## MARCHF6 – E3 ubiquitin-protein ligase MARCHF6 in Homo sapiens

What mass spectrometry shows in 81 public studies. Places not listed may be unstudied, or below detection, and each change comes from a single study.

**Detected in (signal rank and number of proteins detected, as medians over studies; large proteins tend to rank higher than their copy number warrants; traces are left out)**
• germinal vesicle oocytes [rank 1800 of 6000 (1 study)]
• blastocyst [rank 1900 of 5800 (1 study)]
• heart left ventricle [rank 2100 of 5500 (1 study)]
• prostate cancer organoids [rank 3500 of 7100 (1 study)]
• OE33 cells [rank 3300 of 5500 (1 study)]
• foreskin fibroblasts [rank 4300 of 7200 (1 study)]
• cultured cancer cells [rank 4600 of 8300 (1 study)]
• A673 cells [rank 4100 of 6300 (1 study)]
• MEL202 R625G-DEG cells [rank 4600 of 7900 (1 study)]
• D283 Med cells [rank 5100 of 9600 (1 study)]
• RKO cells [rank 4200 of 6500 (2 studies)]
• HT-1080 cells [rank 4900 of 8900 (1 study)]
• glioma stem cells [rank 4400 of 7000 (1 study)]
• GAMG cells [rank 4300 of 6600 (1 study)]
• HPAC cells [rank 4200 of 6100 (1 study)]
• iPSC-derived endothelial cells [rank 4500 of 6700 (1 study)]
• Huh7 cells [rank 4700 of 7400 (1 study)]
• pancreatic islets [rank 4600 of 6900 (1 study)]
• BT-20 cells [rank 5000 of 8100 (1 study)]
• IMR-90 cells [rank 4800 of 7500 (1 study)]
• BE(2)-C cells [rank 4800 of 7400 (1 study)]
• trophectoderm-like cells [rank 5200 of 8600 (1 study)]
• CD4+ T cells [rank 4900 of 7700 (1 study)]
• MFM223 and MDA-MB-231 cells [rank 4700 of 6900 (1 study)]
• 1BR3-hTERT cells [rank 4900 of 7400 (1 study)]
• A549 cells [rank 5100 of 7800 (4 studies, 3300 to 5300)]
• OV231 cells [rank 4900 of 7200 (1 study)]
• HEK293 cells [rank 5300 of 8500 (6 studies, 4500 to 6900)]
• LNCaP cells [rank 5100 of 7600 (2 studies, 4300 to 5800)]
• OVCAR-3 cells [rank 5000 of 7300 (1 study)]
• SH-SY5Y cells [rank 5700 of 9400 (3 studies, 5500 to 5900)]
• SNU-C5 cells [rank 5200 of 8000 (1 study)]
• DLD-1 cells [rank 5300 of 8100 (2 studies, 4200 to 6500)]
• SNU-C5 cells (Homo sapiens with Escherichia coli) [rank 5700 of 9100 (1 study)]
• induced pluripotent stem cells [rank 5600 of 8500 (2 studies, 4800 to 6400)]
• embryoid bodies [rank 6000 of 9500 (1 study)]
• HCT116 cells [rank 5800 of 8700 (4 studies, 3400 to 7400)]
• HT-29 cells [rank 6100 of 9400 (2 studies, 5900 to 6300)]
• MDA-MB-468 cells [rank 6600 of 11000 (1 study)]
• HEK293T cells [rank 5900 of 8600 (2 studies, 4900 to 6800)]
• T-REx-293 cells [rank 6000 of 8900 (1 study)]
• NCI-H660 cells [rank 6200 of 9500 (1 study)]
• A375 cells [rank 6200 of 9000 (1 study)]
• MCF7 cells [rank 6100 of 8900 (1 study)]
• MDA-MB-231 cells [rank 6400 of 9500 (2 studies, 6300 to 6400)]
• kidney tubular epithelial cells [rank 6400 of 9200 (1 study)]
• SK-MEL-28 cells [rank 7200 of 11000 (1 study)]
• LS180 cells [rank 7500 of 11000 (1 study)]

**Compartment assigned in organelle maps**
• endoplasmic reticulum [U2OS cells, HEK293 cells, THP-1 cells, iNeurons, CFBE41o- cells, A549 cells]

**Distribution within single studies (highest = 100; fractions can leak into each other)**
• fractions of MDA-MB-231 cells: motile vesicles 100, blebbisomes 67, large extracellular vesicles 59, small extracellular vesicles 31

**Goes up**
• late basophilic stage vs proerythroblast/early basophilic stage — FACS-sorted erythroid cells from in vitro differentiation of human CD34+ hematopoietic stem and progenitor cells — 2.1× (n=4)
• polychromatophilic stage vs late basophilic stage — FACS-sorted erythroid cells from in vitro differentiation of human CD34+ hematopoietic stem and progenitor cells — 4.4× (n=4)
• orthochromatic stage vs polychromatophilic stage — FACS-sorted erythroid cells from in vitro differentiation of human CD34+ hematopoietic stem and progenitor cells — 2.8× (n=4)
• MG132 (from 2 h after infection) vs no MG132, in vaccinia virus infection at 12 h — human HFFF-TERT fibroblasts — 2.7× (n=3)
• elesclomol with CuCl2 vs vehicle (DMSO) — human HT-1080 fibrosarcoma cells — 1.6× (n=3)
• RSL3 vs vehicle (DMSO) — human HT-1080 fibrosarcoma cells — 1.4× (n=3)
• 8 uM Bortezomib (4 h) vs untreated, proliferative cells — human IMR90 lung fibroblasts — 1.6× (n=4)
• 8 uM Bortezomib (4 h) vs untreated, senescent cells — human IMR90 lung fibroblasts — 1.5× (n=4)
• iPSC 201B7 vs parental dermal fibroblasts — human induced pluripotent stem cells 201B7 vs human dermal fibroblasts HDF1388 in culture — 1.6× (n=3)
• day 7 of neuronal differentiation vs undifferentiated iPSCs — human KOLF2.1J iPSCs differentiated into neurons in culture — 1.9× (n=5)
• day 7 of differentiation vs day 0 iPSCs — human Ff-I01 iPSCs differentiated into hepatocyte-like cells in 2D culture — 2.9× (n=3)
• day 9 of differentiation vs day 0 iPSCs — human Ff-I01 iPSCs differentiated into hepatocyte-like cells in 2D culture — 2.9× (n=3)
• day 11 of differentiation vs day 0 iPSCs — human Ff-I01 iPSCs differentiated into hepatocyte-like cells in 2D culture — 3.5× (n=3)
• day 13 of differentiation vs day 0 iPSCs — human Ff-I01 iPSCs differentiated into hepatocyte-like cells in 2D culture — 3.4× (n=3); this study has 2 more such comparisons
• 10 nM R1881 vs ethanol vehicle — human LNCaP cells grown in charcoal-stripped serum medium — 1.6× (n=3)
• CL1-5 cell line vs CL1-0 cell line — membrane proteins from human lung adenocarcinoma cell lines — 1.6× (n=3)
• co-culture with MDA-MB-231 cells (24 h, Transwell) vs culture alone — human MCF7 breast cancer cells — 1.3× (n=3)
• 1 nM R1881 for 28 h vs DMSO — human VCaP prostate cancer cells after 2 days in hormone-deprived medium — 1.6× (n=3)

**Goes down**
• influenza A virus infection (18 h) vs mock — human A549 cells — 1.6× (n=3)
• Torin vs DMSO — cultured human cells (FamC set) — 1.4× (n=4)
• embryoid bodies vs iPSCs — embryoid bodies differentiated from human hi12 iPSCs vs human hi12 induced pluripotent stem cells — 1.3× (n=3)
• gefitinib-resistant HCC827/GR vs parental HCC827 — human HCC827 lung adenocarcinoma cells — 1.6× (n=3)
• COX6B1 knockout vs wild type — human HEK293 cells — quantified only in Wild type (n=3)
• MLN4924 (2 µM, 24 h) vs DMSO — human HEK293T cells — 2× (n=3)
• DMAC1 knockout vs wild type — human HEK293T cells — quantified only in wild type (n=3)
• MARCHF6 knockout vs non-targeting control — human HEK293T cells — 2.8× (n=3)
• MVA infection (12 h) vs mock-infected — human HFFF-TERT telomerase-immortalised foreskin fibroblasts — 2.2× (n=2)
• MVA infection (18 h) vs mock-infected — human HFFF-TERT telomerase-immortalised foreskin fibroblasts — 2.5× (n=2)
• MVA infection with cytosine arabinoside (18 h) vs mock-infected — human HFFF-TERT telomerase-immortalised foreskin fibroblasts — 1.5× (n=2)
• NCGC-6782 (1 µM, 24 h) vs DMSO — human HT-1080 cells — 1.8× (n=4)
• 25 µM mitragynine (24 h) vs DMSO vehicle — human HT-29 colorectal adenocarcinoma cells — 1.8× (n=5)
• compound T (48 h) vs DMSO — human LNCaP cells — 1.7× (n=3)
• IFN-γ (24 h) vs no IFN-γ, both with negative control siRNA — human NCI-H1944 lung adenocarcinoma cells — 1.5× (n=3)
• IFN-γ (24 h) vs no IFN-γ, both with PTP4A1 siRNA — human NCI-H1944 lung adenocarcinoma cells — 1.3× (n=3)
• day 120 vs day 40 in hSYN1::dTomato+ neurons — hSYN1::dTomato-positive cells FACS-sorted from telencephalic organoids grown from human H9 dual reporter stem cells — 1.3× (n=3)
• 10 µM TBBPA vs DMSO (8 days) — in vitro differentiated human SGBS adipocytes — 1.8× (n=4)
• MVA infection (4 h) vs mock-infected (4 h) — PMA-differentiated human THP-1 macrophages — 1.4× (n=2)
• MVA infection (12 h) vs mock-infected (12 h) — PMA-differentiated human THP-1 macrophages — 2× (n=2)
• MVA infection with cytosine arabinoside (12 h) vs mock-infected (12 h) — PMA-differentiated human THP-1 macrophages — 2.2× (n=2)
• heat-inactivated MVA (12 h) vs mock-infected (12 h) — PMA-differentiated human THP-1 macrophages — 1.6× (n=2)

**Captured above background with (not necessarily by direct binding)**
• TXNDC15-GFP pull-down vs control IP — GFP pull-downs from human cultured epithelial cells — 440× (n=2)
• x-alk-IAA probe with UV vs without UV — neutravidin pull-downs of clicked probe-labeled proteins from human epithelial cancer cells — quantified only in x-alk-IAA UV (n=4)

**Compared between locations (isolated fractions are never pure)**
• MoVes vs small EVs — extracellular vesicles from human MDA-MB-231 breast cancer cells — 3.1× higher (n=3)

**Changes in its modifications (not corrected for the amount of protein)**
• S908 phosphorylation (O60337): copanlisib plus subasumstat (24 h) vs vehicle control (24 h) — human pancreatic ductal adenocarcinoma cells — 1.6× lower (n=3)